Bacillus subtilis rpoY, DNA-directed RNA polymerase subunit epsilon

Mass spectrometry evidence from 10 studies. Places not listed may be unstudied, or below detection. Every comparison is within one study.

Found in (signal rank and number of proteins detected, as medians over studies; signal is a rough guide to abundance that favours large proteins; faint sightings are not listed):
spores and germinating cells  #200 of 1500 (1 study)
spores  #450 of 1300 (1 study)
cultured cells  #570 of 1700 (6 studies, 140 to 990)
pellicle biofilm  #1000 of 2500 (1 study)

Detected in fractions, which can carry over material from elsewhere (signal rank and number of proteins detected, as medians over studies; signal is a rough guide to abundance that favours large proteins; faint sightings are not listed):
cultured cells, cytosol  #130 of 1100 (1 study)
cultured cells, soluble fraction  #220 of 1700 (1 study)

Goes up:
pellicle biofilm of Bacillus subtilis NCIB 3610 | 20 h vs 8 h of biofilm growth | 1.8x (n=3)

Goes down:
Bacillus subtilis cultures grown in LB medium at 37 °C | 60 min at 54 °C vs before heat shock, wild type | 4.8x (n=3)